Homo sapiens GSDMC (Gasdermin-C)

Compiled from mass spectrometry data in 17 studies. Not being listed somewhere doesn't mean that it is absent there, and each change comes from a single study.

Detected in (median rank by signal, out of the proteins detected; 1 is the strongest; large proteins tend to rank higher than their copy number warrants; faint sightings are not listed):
stratum corneum; no. 890 of 3500 (1 study)
skin organoid epidermis; no. 1300 of 7100 (1 study)
organotypic epidermis; no. 1300 of 6700 (1 study)
epidermis; no. 1400 of 2600 (1 study)
skin; no. 2200 of 5200 (3 studies, 630 to 3500)
bronchial epithelial cells; no. 2600 of 5500 (1 study)
bronchial epithelial cells (Homo sapiens with Severe acute respiratory syndrome-related coronavirus); no. 2600 of 5400 (1 study)
epidermis of skin equivalent; no. 2200 of 3700 (1 study)
bronchial epithelial cells (Homo sapiens with Severe acute respiratory syndrome coronavirus 2); no. 2900 of 5400 (1 study)
head and neck squamous cell carcinoma tumor; no. 3900 of 9200 (1 study)
MCF10A cells; no. 5000 of 8400 (2 studies, 4300 to 5700)

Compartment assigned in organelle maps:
cytosol; NCI-H2009 cells

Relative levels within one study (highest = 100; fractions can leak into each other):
HCC70 cells 100, HCC1937 cells 99, HCC1954 cells 47, HCC1569 cells 28, down to SK-BR-3 cells 16
HCC1937 cells 100, SUM185PE cells 61, MDA-MB-468 cells 52, MDA-MB-453 cells 49, down to HCC2157 cells 39

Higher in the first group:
early-stage non-small cell lung cancer tumours; squamous cell carcinoma vs adenocarcinoma: 2.2× (n=32)

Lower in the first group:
early-stage non-small cell lung cancer tumours; large cell neuroendocrine carcinoma vs adenocarcinoma: 1.5× (n=10)
human MDA-MB-468 breast cancer cells; CD44 siRNA knockdown vs control: 1.4× (n=3)

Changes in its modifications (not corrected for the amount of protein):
S3 phosphorylation (Q9BYG8): human OE19 oesophageal adenocarcinoma cells; lapatinib (24 h) vs DMSO: 2.2× lower (n=3)